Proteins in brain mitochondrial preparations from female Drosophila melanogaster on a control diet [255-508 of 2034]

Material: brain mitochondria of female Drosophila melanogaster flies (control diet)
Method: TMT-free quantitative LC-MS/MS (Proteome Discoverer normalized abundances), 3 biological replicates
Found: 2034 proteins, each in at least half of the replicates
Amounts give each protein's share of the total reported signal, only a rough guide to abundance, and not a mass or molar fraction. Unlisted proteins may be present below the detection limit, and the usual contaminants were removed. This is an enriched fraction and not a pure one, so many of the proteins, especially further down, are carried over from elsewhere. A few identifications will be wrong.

| gene | name | abundance (%) |
| --- | --- | --- |
| TM4SF | Tetraspanin | 0.074 |
| RpL28 | Large ribosomal subunit protein eL28 | 0.074 |
| RpS14b | Small ribosomal subunit protein uS11B | 0.074 |
| smt3 | Small ubiquitin-related modifier | 0.074 |
| CCT7 | T-complex protein 1 subunit eta | 0.074 |
| RpL12 | 60S ribosomal protein L12 | 0.073 |
| RpS4 | Small ribosomal subunit protein eS4 | 0.072 |
| SERCA | Calcium-transporting ATPase sarcoplasmic/endoplasmic reticulum type | 0.072 |
| RpS18 | Small ribosomal subunit protein uS13 | 0.071 |
| Shmt | Serine hydroxymethyltransferase | 0.071 |
| Cbp53E | Calbindin-32 | 0.071 |
| RpS8 | Small ribosomal subunit protein eS8 | 0.07 |
| Drp1 | Dynamin-1-like protein | 0.07 |
| Flo2 | Flotillin 2, isoform J | 0.07 |
| stnB | Protein stoned-B | 0.07 |
| Rpt4 | Regulatory particle triple-A ATPase 4 | 0.07 |
| Rbcn-3A | Rabconnectin-3A | 0.07 |
| CT19744 | Uncharacterized protein, isoform B | 0.07 |
| Cam | Calmodulin | 0.069 |
| CG11625 | Uncharacterized protein, isoform C | 0.068 |
| mtd | Mustard, isoform W | 0.068 |
| Ar5 | LD24679p | 0.068 |
| UGP | UTP--glucose-1-phosphate uridylyltransferase | 0.067 |
| eys | Protein eyes shut | 0.067 |
| anon-EST:Posey161 | GEO07179p1 | 0.066 |
| Pep | Zinc finger protein on ecdysone puffs | 0.066 |
| bic | Transcription factor BTF3 | 0.066 |
| ninaE | Opsin Rh1 | 0.066 |
| Khc | Kinesin heavy chain | 0.065 |
| Cmpk | UMP-CMP kinase | 0.065 |
| Dmel\CG1440 | Bleomycin hydrolase | 0.065 |
| RpS11 | Small ribosomal subunit protein uS17 | 0.065 |
| CCT6 | Chaperonin containing TCP1 subunit 6 | 0.065 |
| Pur-alpha | Purine-rich binding protein-alpha, isoform B | 0.064 |
| RpL5 | Large ribosomal subunit protein uL18 | 0.064 |
| Rab3 | Ras-related protein Rab-3 | 0.064 |
| Fas2 | Fasciclin 2, isoform G | 0.064 |
| tau | Microtubule-associated protein | 0.063 |
| Yp3 | Vitellogenin-3 | 0.063 |
| bdl | Protein borderless | 0.063 |
| Ald1 | Fructose-bisphosphate aldolase | 0.062 |
| CCT3 | T-complex protein 1 subunit gamma | 0.062 |
| Dmel\CG8993 | GEO01508p1 | 0.062 |
| Pgm1 | Phosphoglucomutase 1 | 0.062 |
| CCT2 | CCT-beta | 0.061 |
| Echs1 | Enoyl-CoA hydratase, short chain 1, isoform A | 0.061 |
| RpL30 | 60S ribosomal protein L30 | 0.061 |
| Bsg | Basigin, isoform G | 0.061 |
| RpS25 | Small ribosomal subunit protein eS25 | 0.061 |
| Dmel\CG4587 | Stolid, isoform H | 0.061 |
| BEST:GH11240 | 5-aminoimidazole-4-carboxamide ribonucleotide formyltransferase | 0.061 |
| Rpn6 | 26S proteasome non-ATPase regulatory subunit 11 | 0.061 |
| Tctp | Translationally-controlled tumor protein homolog | 0.06 |
| Obp99b | General odorant-binding protein 99b | 0.06 |
| BcDNA:RE33866 | ATP synthase F1 subunit epsilon | 0.06 |
| Synj | Phosphoinositide 5-phosphatase | 0.06 |
| Opa1 | Dynamin-like 120 kDa protein, form S1 | 0.059 |
| dlg1 | Discs large 1, isoform R | 0.059 |
| CCT8 | CCT-theta | 0.059 |
| eEF1beta | Probable elongation factor 1-beta | 0.059 |
| VhaSFD | V-type proton ATPase subunit H | 0.059 |
| Rbcn-3B | Rabconnectin-3B, isoform A | 0.058 |
| Rpn1 | 26S proteasome non-ATPase regulatory subunit 2 | 0.058 |
| Dip-B | Dipeptidase B, isoform A | 0.058 |
| pnut | Protein peanut | 0.057 |
| CNBP | CCHC-type zinc finger nucleic acid binding protein | 0.055 |
| Rpt3 | 26S proteasome regulatory complex subunit p48A | 0.055 |
| ND-B17 | Complex I-B17 | 0.055 |
| IA-2 | protein tyrosine phosphatase, isoform C | 0.055 |
| RpL23 | Large ribosomal subunit protein uL14 | 0.055 |
| RpL11 | Large ribosomal subunit protein uL5 | 0.055 |
| e | Beta-alanyl-bioamine nonribosomal peptide synthetase ebony | 0.055 |
| ND-30 | NADH dehydrogenase [ubiquinone] iron-sulfur protein 3, mitochondrial | 0.055 |
| Paics | Bifunctional phosphoribosylaminoimidazole carboxylase/phosphoribosylaminoimidazole succinocarboxamide synthetase | 0.054 |
| Prm | Paramyosin, long form | 0.054 |
| Rbp | RIM-binding protein, isoform F | 0.054 |
| Ggamma1 | Guanine nucleotide-binding protein subunit gamma-1 | 0.054 |
| RpS12 | Small ribosomal subunit protein eS12 | 0.053 |
| Past1 | AT21416p | 0.053 |
| cg7461 | Very long-chain specific acyl-CoA dehydrogenase, mitochondrial | 0.053 |
| His2A | Histone H2A | 0.053 |
| RpL26 | GEO07453p1 | 0.053 |
| ND-PDSW | NADH dehydrogenase [ubiquinone] 1 beta subcomplex subunit 10 | 0.053 |
| Ar3 | BcDNA.GH10614 | 0.053 |
| Dmel\CG30122 | Uncharacterized protein, isoform C | 0.053 |
| ND-SGDH | Complex I-SGDH | 0.052 |
| Prosalpha7 | Proteasome subunit alpha type-3 | 0.052 |
| HnRNP-K | Heterogeneous nuclear ribonucleoprotein K, isoform C | 0.052 |
| Act57B | Actin-57B | 0.052 |
| RpL27A | Large ribosomal subunit protein uL15 | 0.052 |
| EndoB | Endophilin-A | 0.052 |
| lost | LD30155p | 0.052 |
| Rpt1 | 26S proteasome regulatory subunit 7 | 0.052 |
| ND-B14 | Complex I-B14 | 0.051 |
| Rab11 | Rab11 | 0.051 |
| prom | Prominin, isoform D | 0.05 |
| RpL27 | 60S ribosomal protein L27 | 0.05 |
| lark | RNA-binding protein lark | 0.05 |
| sun | Protein stunted | 0.05 |
| Droj2 | DnaJ-like-2, isoform A | 0.05 |
| Ran | GTP-binding nuclear protein Ran | 0.05 |
| RpS9 | Small ribosomal subunit protein uS4 | 0.049 |
| RpL10Ab | Large ribosomal subunit protein uL1 | 0.049 |
| betaTub97EF | Tubulin beta chain | 0.049 |
| Septin2 | Septin-2 | 0.049 |
| Dmel\CG15201 | GEO11412p1 | 0.049 |
| Prosalpha3 | Proteasome subunit alpha type-4 | 0.049 |
| Non2 | LD45195p | 0.048 |
| Dhc64C | Dynein heavy chain 64C, isoform I | 0.048 |
| RpL4 | Large ribosomal subunit protein uL4 | 0.048 |
| Prosalpha1 | Proteasome subunit alpha type-6 | 0.047 |
| DppIII | Dipeptidyl peptidase 3 | 0.047 |
| ND-49 | Complex I-49kD | 0.047 |
| Rpn2 | 26S proteasome non-ATPase regulatory subunit 1 | 0.047 |
| ND-18 | NADH dehydrogenase [ubiquinone] iron-sulfur protein 4, mitochondrial | 0.047 |
| Prosalpha6 | Proteasome subunit alpha type-1 | 0.047 |
| side-VIII | Sidestep VIII, isoform B | 0.046 |
| RpL31 | Large ribosomal subunit protein eL31 | 0.046 |
| ctp | Cut up, isoform F | 0.046 |
| Rm62 | ATP-dependent RNA helicase p62 | 0.046 |
| ND-24 | NADH dehydrogenase (Ubiquinone) 24 kDa subunit, isoform A | 0.045 |
| GC1 | Glutamate carrier 1, isoform A | 0.045 |
| RpL9 | Large ribosomal subunit protein uL6 | 0.045 |
| homer | Homer, isoform E | 0.045 |
| ND-19 | NADH dehydrogenase [ubiquinone] 1 alpha subcomplex subunit 8 | 0.044 |
| cathD | CathD, isoform A | 0.044 |
| Syn | isoform D | 0.044 |
| CanA-14F | Serine/threonine-protein phosphatase 2B catalytic subunit 3 | 0.044 |
| EG:BACR7A4.14 | EG:BACR7A4.14 protein | 0.043 |
| Dmel\CG44195 | Uncharacterized protein | 0.043 |
| D1 | Chromosomal protein D1 | 0.043 |
| regucalcin | Regucalcin, isoform D | 0.043 |
| Nacalpha | Nascent polypeptide-associated complex subunit alpha | 0.043 |
| sm | Smooth, isoform T | 0.042 |
| Scp2 | Calcium-binding protein | 0.042 |
| CtsL1 | Cathepsin L1 | 0.042 |
| Glt | Glutactin | 0.042 |
| RpL8 | Large ribosomal subunit protein uL2 | 0.041 |
| CAH1 | Carbonic anhydrase | 0.041 |
| Acbp1 | Acyl-CoA binding protein 1, isoform A | 0.041 |
| RpS23 | Small ribosomal subunit protein uS12 | 0.041 |
| rump | FI21236p1 | 0.041 |
| uzip | Protein unzipped | 0.041 |
| Atox1 | Antioxidant 1 copper chaperone, isoform B | 0.041 |
| Cnx99A | Calnexin 99A, isoform A | 0.04 |
| Fkbp59 | FK506-binding protein 59 | 0.04 |
| Amph | Endophilin-A | 0.04 |
| Hsdl2 | Hydroxysteroid dehydrogenase-like protein 2 | 0.04 |
| RpS29 | Small ribosomal subunit protein uS14 | 0.04 |
| bsf | Bicoid stability factor | 0.04 |
| CCT1 | T-complex protein 1 subunit alpha | 0.04 |
| Rbp9 | RNA-binding protein 9, isoform J | 0.04 |
| FOHSDR | Uncharacterized protein | 0.039 |
| ThrRS | Threonyl-tRNA synthetase | 0.039 |
| Galphaq | G protein alpha q subunit | 0.039 |
| Pkc98E | Protein kinase C | 0.039 |
| ScsbetaG | Succinate--CoA ligase | 0.039 |
| anon-WO0172774.89 | Uncharacterized protein, isoform A | 0.039 |
| CG13498 | Uncharacterized protein, isoform G | 0.039 |
| stnA | Protein stoned-A | 0.039 |
| RpL22 | Large ribosomal subunit protein eL22 | 0.039 |
| Sod3 | Extracellular superoxide dismutase [Cu-Zn] | 0.039 |
| RpS6 | Small ribosomal subunit protein eS6 | 0.039 |
| Dmel\CG9391 | Inositol-1-monophosphatase | 0.039 |
| Hex-A | Phosphotransferase | 0.039 |
| CCT4 | T-complex protein 1 subunit delta | 0.039 |
| GstE12 | Glutathione S transferase E12, isoform A | 0.039 |
| ND-B14.5A | Complex I-B14.5a | 0.038 |
| speck | Arylalkylamine N-acetyltransferase 1 | 0.038 |
| GstS1 | Glutathione S-transferase S1 | 0.038 |
| cype | Cyclope, isoform A | 0.038 |
| Vap33 | LD30122p | 0.038 |
| BcDNA:RH27395 | Uncharacterized protein, isoform O | 0.038 |
| RpL13 | Large ribosomal subunit protein eL13 | 0.038 |
| Dmel\CG13928 | GH11843p | 0.038 |
| mmd | Mind-meld, isoform J | 0.037 |
| Prosalpha5 | Proteasome subunit alpha type-5 | 0.037 |
| RpL14 | Large ribosomal subunit protein eL14 | 0.037 |
| Nrx-1 | Neurexin 1, isoform F | 0.037 |
| eIF2alpha | Eukaryotic translation initiation factor 2 subunit 1 | 0.037 |
| pug | C-1-tetrahydrofolate synthase, cytoplasmic | 0.037 |
| Dmel\CG7470 | Delta-1-pyrroline-5-carboxylate synthase | 0.037 |
| Obp99c | GEO07291p1 | 0.037 |
| inaC | Protein kinase C, eye isozyme | 0.037 |
| RpL18A | Large ribosomal subunit protein eL20 | 0.037 |
| Dmel\CG1907 | Mitochondrial 2-oxoglutarate/malate carrier protein | 0.037 |
| levy | Levy, isoform A | 0.037 |
| pzg | LD15904p | 0.037 |
| Nph | GEO09167p1 | 0.037 |
| Fer1HCH | Ferritin heavy chain | 0.037 |
| Dmel\CG10132 | GH25853p | 0.037 |
| Acat1 | Acetyl-CoA acetyltransferase 1, isoform A | 0.037 |
| eEF5 | Eukaryotic translation initiation factor 5A | 0.037 |
| RpL18 | Large ribosomal subunit protein eL18 | 0.036 |
| Ahcy | Adenosylhomocysteinase | 0.036 |
| Cadps | Calcium-dependent secretion activator | 0.036 |
| Snap25 | Synaptosomal-associated protein 25 | 0.036 |
| AhcyL1 | Adenosylhomocysteinase-like 1 | 0.036 |
| bor | ATPase family AAA domain-containing protein 3A homolog | 0.036 |
| Dhrs4 | Dehydrogenase/reductase 4 | 0.036 |
| Galphas | G protein alpha s subunit | 0.036 |
| jef | Jet fuel, isoform A | 0.036 |
| Rpn8 | Regulatory particle non-ATPase 8, isoform B | 0.036 |
| Hrb98DE | Heterogeneous nuclear ribonucleoprotein A1 | 0.035 |
| Dmel\CG6180 | GH25425p | 0.035 |
| Pgm2a | Phosphoglucomutase 2a | 0.035 |
| CadN | Cadherin-N, isoform L | 0.035 |
| eIF2gamma | Eukaryotic translation initiation factor 2 subunit 3 | 0.035 |
| Mecr | Enoyl-[acyl-carrier-protein] reductase, mitochondrial | 0.035 |
| Pripl4 | Uncharacterized protein, isoform C | 0.035 |
| SF2 | LD40489p | 0.035 |
| Prosbeta5 | Proteasome subunit beta | 0.034 |
| Rpt2 | 26S proteasome regulatory subunit 4 | 0.034 |
| ras | Inosine-5'-monophosphate dehydrogenase | 0.034 |
| Acsl | Acyl-CoA synthetase long-chain, isoform J | 0.034 |
| Tm2 | Tropomyosin-2 | 0.034 |
| ND-42 | NADH dehydrogenase [ubiquinone] 1 alpha subcomplex subunit 10, mitochondrial | 0.034 |
| Vha13 | V-type proton ATPase subunit G | 0.034 |
| LanB2 | Laminin subunit gamma-1 | 0.034 |
| AlaRS | Alanine--tRNA ligase, cytoplasmic | 0.034 |
| Actn | Alpha-actinin, sarcomeric | 0.034 |
| Acbp2 | Acyl-CoA-binding protein homolog | 0.034 |
| Dp1 | Dodeca-satellite-binding protein 1, isoform A | 0.034 |
| Arlr | Endoribonuclease Arlr | 0.033 |
| cPges | Cytosolic Prostaglandin E synthase | 0.033 |
| Sgt | LD24721p | 0.033 |
| Grx1 | Glutaredoxin-2, mitochondrial | 0.033 |
| Trx2 | Thioredoxin-2 | 0.033 |
| Prosbeta2 | Proteasome subunit beta | 0.033 |
| ND-13A | NADH dehydrogenase [ubiquinone] iron-sulfur protein 6, mitochondrial | 0.033 |
| rdgA | Eye-specific diacylglycerol kinase | 0.033 |
| Rac1 | Ras-related protein Rac1 | 0.033 |
| RhoGAP100F | Rho GTPase-activating protein 100F | 0.032 |
| Prosbeta6 | Proteasome subunit beta type-1 | 0.032 |
| RpL19 | Large ribosomal subunit protein eL19 | 0.032 |
| Sord1 | Sorbitol dehydrogenase | 0.032 |
| Ndf | Glyoxylate reductase 1 homolog | 0.032 |
| Tps1 | BcDNA.GH08860 | 0.032 |
| ND-39 | NADH dehydrogenase (Ubiquinone) 39 kDa subunit, isoform A | 0.032 |
| ACC | Acetyl-CoA carboxylase | 0.032 |
| Dmel\CG4598 | Enoyl-CoA delta isomerase 1, mitochondrial | 0.032 |
| Mdr65 | Multidrug resistance protein homolog 65 | 0.032 |
| PlexA | Plexin A, isoform A | 0.032 |
| Rpt6 | 26S proteasome regulatory subunit 8 | 0.032 |
| Hsp26 | Heat shock protein 26 | 0.032 |
| Psi | P-element somatic inhibitor, isoform C | 0.031 |
| Uev1A | GEO06356p1 | 0.031 |
| Hrb27C | Heterogeneous nuclear ribonucleoprotein 27C | 0.031 |
| GLS | Glutaminase | 0.031 |
| Dmel\CG17127 | Uncharacterized protein, isoform A | 0.031 |
| elav | Protein elav | 0.031 |
| Sps1 | Inactive selenide, water dikinase-like protein | 0.031 |
| RpS20 | Small ribosomal subunit protein uS10 | 0.031 |
| ND-B22 | NADH dehydrogenase [ubiquinone] 1 beta subcomplex subunit 9 | 0.031 |